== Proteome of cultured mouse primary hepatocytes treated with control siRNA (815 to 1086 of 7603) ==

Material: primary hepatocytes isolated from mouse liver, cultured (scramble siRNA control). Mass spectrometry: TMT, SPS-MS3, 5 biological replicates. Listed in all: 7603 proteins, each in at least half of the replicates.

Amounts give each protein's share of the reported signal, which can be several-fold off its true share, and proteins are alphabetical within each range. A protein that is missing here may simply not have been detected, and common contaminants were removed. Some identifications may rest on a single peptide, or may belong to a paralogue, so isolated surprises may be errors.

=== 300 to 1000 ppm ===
Acot12 (Acetyl-coenzyme A thioesterase); Emc1 (ER membrane protein complex subunit 1); Ggcx (Vitamin K-dependent gamma-carboxylase); Gpt (Alanine aminotransferase 1); Hnrnpul2 (Heterogeneous nuclear ribonucleoprotein U-like protein 2); Lrrfip1 (Leucine-rich repeat flightless-interacting protein 1); Mavs (Mitochondrial antiviral-signaling protein); Ndufa8 (NADH dehydrogenase [ubiquinone] 1 alpha subcomplex subunit 8); Ndufv2 (NADH dehydrogenase [ubiquinone] flavoprotein 2, mitochondrial); Nedd4 (E3 ubiquitin-protein ligase NEDD4).

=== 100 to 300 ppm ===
A1cf (APOBEC1 complementation factor); Aacs (Acetoacetyl-CoA synthetase); Abcb10 (ATP-binding cassette sub-family B member 10, mitochondrial); Abcb4 (Phosphatidylcholine translocator ABCB4); Acaa1b (3-ketoacyl-CoA thiolase B, peroxisomal); Acin1 (Apoptotic chromatin condensation inducer in the nucleus); Acnat2 (Acyl-coenzyme A amino acid N-acyltransferase 2); Acp6 (Lysophosphatidic acid phosphatase type 6); Akap1 (A-kinase anchor protein 1, mitochondrial).
Akr1c14 (3-alpha-hydroxysteroid dehydrogenase type 1); Akr7a2 (Aflatoxin B1 aldehyde reductase member 2); Amt (Aminomethyltransferase, mitochondrial); Anpep (Aminopeptidase N); Apeh (Acylamino-acid-releasing enzyme); Apoa1 (Apolipoprotein A-I); Arfgef1 (Brefeldin A-inhibited guanine nucleotide-exchange protein 1); Arpc2 (Actin-related protein 2/3 complex subunit 2); Asns (Asparagine synthetase [glutamine-hydrolyzing]).
Atad1 (Outer mitochondrial transmembrane helix translocase); Atg7 (Ubiquitin-like modifier-activating enzyme ATG7); Atl2 (Atlastin-2); Atp1b3 (Sodium/potassium-transporting ATPase subunit beta-3); Atp6v1a (V-type proton ATPase catalytic subunit A); Atxn10 (Ataxin-10); Capzb (F-actin-capping protein subunit beta); Cars1 (Cysteine--tRNA ligase, cytoplasmic); Cd2ap (CD2-associated protein).
Cdc42bpb (Serine/threonine-protein kinase MRCK beta); Ces2e (Pyrethroid hydrolase Ces2e); Cfl2 (Cofilin-2); Clint1 (Clathrin interactor 1); Clu (Clusterin); Cmbl (Carboxymethylenebutenolidase homolog); Cmpk1 (UMP-CMP kinase); Cndp2 (Cytosolic non-specific dipeptidase); Coq8a (Atypical kinase COQ8A, mitochondrial).
Cpne3 (Copine-3); Crat (Carnitine O-acetyltransferase); Cse1l (Exportin-2); Ctps1 (CTP synthase 1); Ctsb (Cathepsin B); Ctsz (Cathepsin Z); Cttn (Src substrate cortactin); Cul4b (Cullin-4B); Cyb5a (Cytochrome b5).
Cyc1 (Cytochrome c1, heme protein, mitochondrial); Cyfip1 (Cytoplasmic FMR1-interacting protein 1); Cyp2b10 (Cytochrome P450 2B10); Cyp2d22 (Cytochrome P450 CYP2D22); Cyp4a12a (Cytochrome P450 4A12A); Cyp4f15 (Cytochrome P450 CYP4F15); Daam1 (Disheveled-associated activator of morphogenesis 1); Dcxr (L-xylulose reductase); Ddt (D-dopachrome decarboxylase).
Ddx19a (ATP-dependent RNA helicase DDX19A); Ddx39b (Spliceosome RNA helicase Ddx39b); Ddx46 (Probable ATP-dependent RNA helicase DDX46); Decr2 (Peroxisomal 2,4-dienoyl-CoA reductase [(3E)-enoyl-CoA-producing]); Dnaja1 (DnaJ homolog subfamily A member 1); Dnajb11 (DnaJ homolog subfamily B member 11); Dnajc11 (DnaJ homolog subfamily C member 11); Dpp3 (Dipeptidyl peptidase 3); Dst (Dystonin).
Dtx3l (E3 ubiquitin-protein ligase DTX3L); Dync1li1 (Cytoplasmic dynein 1 light intermediate chain 1); Echdc2 (Enoyl-CoA hydratase domain-containing protein 2, mitochondrial); Echdc3 (Enoyl-CoA hydratase domain-containing protein 3, mitochondrial); Ecpas (Proteasome adapter and scaffold protein ECM29); Eef1d (Elongation factor 1-delta); Eftud2 (116 kDa U5 small nuclear ribonucleoprotein component); Eif2s2 (Eukaryotic translation initiation factor 2 subunit 2); Eif3f (Eukaryotic translation initiation factor 3 subunit F).
Eif3j2 (Eukaryotic translation initiation factor 3 subunit J-B); Eif4a3 (Eukaryotic initiation factor 4A-III); Eif5 (Eukaryotic translation initiation factor 5); Entpd5 (Ectonucleoside triphosphate diphosphohydrolase 5); Epb41 (Protein 4.1); Esd (S-formylglutathione hydrolase); Ethe1 (Persulfide dioxygenase ETHE1, mitochondrial); Ezr (Ezrin); F10 (Coagulation factor X).
F2 (Prothrombin); Faah (Fatty-acid amide hydrolase 1); Fdps (Farnesyl pyrophosphate synthase); Fermt2 (Fermitin family homolog 2); Fkbp5 (Peptidyl-prolyl cis-trans isomerase FKBP5); Gatd3 (Glutamine amidotransferase-like class 1 domain-containing protein 3, mitochondrial); Gbe1 (1,4-alpha-glucan-branching enzyme); Gbf1 (Golgi-specific brefeldin A-resistance guanine nucleotide exchange factor 1); Gcat (2-amino-3-ketobutyrate coenzyme A ligase, mitochondrial).
Gck (Hexokinase-4); Gdi1 (Rab GDP dissociation inhibitor alpha); Glo1 (Lactoylglutathione lyase); Glyctk (Glycerate kinase); Gne (Bifunctional UDP-N-acetylglucosamine 2-epimerase/N-acetylmannosamine kinase); Gpam (Glycerol-3-phosphate acyltransferase 1, mitochondrial); Gss (Glutathione synthetase); Gstt2 (Glutathione S-transferase theta-2); H2-K1 (H-2 class I histocompatibility antigen, K-B alpha chain).
Hcfc1 (Host cell factor 1); Hectd1 (E3 ubiquitin-protein ligase HECTD1); Hibadh (3-hydroxyisobutyrate dehydrogenase, mitochondrial); Hint1 (Adenosine 5'-monophosphoramidase HINT1); Hmgb1 (High mobility group protein B1); Hmgn5 (High mobility group nucleosome-binding domain-containing protein 5); Hmox2 (Heme oxygenase 2); Hnrnpc (Heterogeneous nuclear ribonucleoproteins C1/C2); Hnrnpd (Heterogeneous nuclear ribonucleoprotein D0).
Hnrnph2 (Heterogeneous nuclear ribonucleoprotein H2); Hp (Haptoglobin); Hprt1 (Hypoxanthine-guanine phosphoribosyltransferase); Hpx (Hemopexin); Hsd17b2 (Estradiol 17-beta-dehydrogenase 2); Hsd17b8 ((3R)-3-hydroxyacyl-CoA dehydrogenase); Hsd3b3 (3 beta-hydroxysteroid dehydrogenase/Delta 5-->4-isomerase type 3); Hspa4l (Heat shock 70 kDa protein 4L); Htatsf1 (17S U2 SnRNP complex component HTATSF1).
Icam1 (Intercellular adhesion molecule 1); Ifi47 (GTP-binding protein); Ilk (Scaffold protein ILK); Itga5 (Integrin alpha-5); Itgb1 (Integrin beta-1); Khsrp (Far upstream element-binding protein 2); Kyat3 (Kynurenine--oxoglutarate transaminase 3); Kynu (Kynureninase); Larp1 (La-related protein 1).
Larp4 (La-related protein 4); Luc7l3 (Luc7-like protein 3); Man2a1 (Alpha-mannosidase 2); Man2b1 (Lysosomal alpha-mannosidase); Mocs1 (Molybdenum cofactor biosynthesis protein 1); Mrpl19 (Large ribosomal subunit protein bL19m); Mrps15 (Small ribosomal subunit protein uS15m); Mrps31 (Small ribosomal subunit protein mS31); Mrps9 (Small ribosomal subunit protein uS9m).
Msn (Moesin); Msra (Mitochondrial peptide methionine sulfoxide reductase); Mta2 (Metastasis-associated protein MTA2); Myo1c (Unconventional myosin-Ic); Naa15 (N-alpha-acetyltransferase 15, NatA auxiliary subunit); Nadk2 (NAD kinase 2, mitochondrial); Nampt (Nicotinamide phosphoribosyltransferase); Nars1 (Asparagine--tRNA ligase, cytoplasmic); Nat8f2 (N-acetyltransferase family 8 member 2).
Ndufaf1 (Complex I intermediate-associated protein 30, mitochondrial); Ndufb7 (NADH dehydrogenase [ubiquinone] 1 beta subcomplex subunit 7); Ndufs3 (NADH dehydrogenase [ubiquinone] iron-sulfur protein 3, mitochondrial); Ndufs6 (NADH dehydrogenase [ubiquinone] iron-sulfur protein 6, mitochondrial); Ndufs7 (NADH dehydrogenase [ubiquinone] iron-sulfur protein 7, mitochondrial); Ndufs8 (NADH dehydrogenase [ubiquinone] iron-sulfur protein 8, mitochondrial); Nln (Neurolysin, mitochondrial); Npepps (Puromycin-sensitive aminopeptidase); Nsdhl (Sterol-4-alpha-carboxylate 3-dehydrogenase, decarboxylating).
Nsf (Vesicle-fusing ATPase); Nsfl1c (NSFL1 cofactor p47); Nsun2 (RNA cytosine C(5)-methyltransferase NSUN2); Nup205 (Nucleoporin 205); Nup210 (Nuclear pore membrane glycoprotein 210); Nup214 (Nuclear pore complex protein Nup214); Osbp (Oxysterol-binding protein 1); P10404 (MLV-related proviral Env polyprotein); Pals2 (Protein PALS2).
Papss2 (Bifunctional 3'-phosphoadenosine 5'-phosphosulfate synthase 2); Parp9 (Protein mono-ADP-ribosyltransferase PARP9); Pbld1 (Phenazine biosynthesis-like domain-containing protein 1); Pcyt2 (Ethanolamine-phosphate cytidylyltransferase); Pdha1 (Pyruvate dehydrogenase E1 component subunit alpha, somatic form, mitochondrial); Pdhx (Pyruvate dehydrogenase protein X component, mitochondrial); Pds5b (Sister chromatid cohesion protein PDS5 homolog B); Pex1 (Peroxisomal ATPase PEX1); Pfkfb1 (6-phosphofructo-2-kinase/fructose-2,6-bisphosphatase 1).
Pfkl (ATP-dependent 6-phosphofructokinase, liver type); Pfkm (ATP-dependent 6-phosphofructokinase, muscle type); Picalm (Phosphatidylinositol-binding clathrin assembly protein); Plxnb2 (Plexin-B2); Pmpcb (Mitochondrial-processing peptidase subunit beta); Pon1 (Serum paraoxonase/arylesterase 1); Ppfibp2 (Liprin-beta-2); Preb (Guanine nucleotide-exchange factor SEC12); Prxl2a (Peroxiredoxin-like 2A).
Psat1 (Phosphoserine aminotransferase); Psmb5 (Proteasome subunit beta type-5); Psmc2 (26S proteasome regulatory subunit 7); Psmc5 (26S proteasome regulatory subunit 8); Psmd4 (26S proteasome non-ATPase regulatory subunit 4); Psmd6 (26S proteasome non-ATPase regulatory subunit 6); Ptpn23 (Tyrosine-protein phosphatase non-receptor type 23); Qars1 (Glutamine--tRNA ligase); Qprt (Nicotinate-nucleotide pyrophosphorylase [carboxylating]).
Rab2a (Ras-related protein Rab-2A); Rab8a (Ras-related protein Rab-8A); Rai14 (Ankycorbin); Rars1 (Arginine--tRNA ligase, cytoplasmic); Rbm14 (RNA-binding protein 14); Rbm25 (RNA-binding protein 25); Rida (2-iminobutanoate/2-iminopropanoate deaminase); Rigi (Antiviral innate immune response receptor RIG-I); Rpl10 (Large ribosomal subunit protein uL16).
Rpl14 (Large ribosomal subunit protein eL14); Rpl19 (Large ribosomal subunit protein eL19); Rpl27 (Large ribosomal subunit protein eL27); Rpl28 (Large ribosomal subunit protein eL28); Rpl29 (Large ribosomal subunit protein eL29); Rpl31 (Large ribosomal subunit protein eL31); Rpl34 (Large ribosomal subunit protein eL34); Rps15a (Small ribosomal subunit protein uS8); Rps5 (Small ribosomal subunit protein uS7).
Rps8 (Small ribosomal subunit protein eS8); Rrp12 (RRP12-like protein); Samm50 (Sorting and assembly machinery component 50 homolog); Sar1a (Small COPII coat GTPase SAR1A); Sec14l4 (SEC14-like protein 4); Sec24c (Sec24-related gene family, member C (S. cerevisiae)); Sec24d (Sec24-related gene family, member D (S. cerevisiae)); Sephs2 (Selenide, water dikinase 2); Serbp1 (SERPINE1 mRNA-binding protein 1).
Serpinc1 (Antithrombin-III); Sf3b3 (Splicing factor 3B subunit 3); Sgpl1 (Sphingosine-1-phosphate lyase 1); Sh3bgrl (Adapter Sh3bgrl); Slc25a10 (Mitochondrial dicarboxylate carrier); Slc25a11 (Mitochondrial 2-oxoglutarate/malate carrier protein); Slc3a2 (Amino acid transporter heavy chain SLC3A2); Smarca5 (SWI/SNF-related matrix-associated actin-dependent regulator of chromatin subfamily A member 5); Smc1a (Structural maintenance of chromosomes protein 1A).
Smc3 (Structural maintenance of chromosomes protein 3); Smu1 (WD40 repeat-containing protein SMU1); Snrpd2 (Small nuclear ribonucleoprotein Sm D2); Sod1 (Superoxide dismutase [Cu-Zn]); Spg7 (Mitochondrial inner membrane m-AAA protease component paraplegin); Spryd4 (SPRY domain-containing protein 4); Sqstm1 (Sequestosome-1); Srrt (Serrate RNA effector molecule homolog); Ssb (Lupus La protein homolog).
Ssr1 (Translocon-associated protein subunit alpha); St13 (Hsc70-interacting protein); Stard10 (START domain-containing protein 10); Stat1 (Signal transducer and activator of transcription); Stat3 (Signal transducer and activator of transcription 3); Stt3b (Dolichyl-diphosphooligosaccharide--protein glycosyltransferase subunit STT3B); Tes (Testin); Tex2 (Testis-expressed protein 2); Timm44 (Mitochondrial import inner membrane translocase subunit TIM44).
Tjp2 (Tight junction protein 2); Tmed10 (Transmembrane emp24 domain-containing protein 10); Tmem205 (Transmembrane protein 205); Tmpo (Lamina-associated polypeptide 2, isoforms alpha/zeta); Tpm1 (Tropomyosin alpha-1 chain); Tpm3 (Tropomyosin alpha-3 chain); Trim28 (Transcription intermediary factor 1-beta); Trip11 (Thyroid hormone receptor interactor 11); Ttc38 (Tetratricopeptide repeat protein 38).
Tuba4a (Tubulin alpha-4A chain); Txnrd1 (Thioredoxin reductase 1, cytoplasmic); Ugt1a6 (UDP-glucuronosyltransferase 1A6); Ugt2b35 (UDP-glucuronosyltransferase); Uqcrb (Cytochrome b-c1 complex subunit 7); Usp5 (Ubiquitin carboxyl-terminal hydrolase 5); Vps13a (Intermembrane lipid transfer protein VPS13A); Xylb (Xylulose kinase); Ywhab (14-3-3 protein beta/alpha).
Zfp638 (Zinc finger protein 638).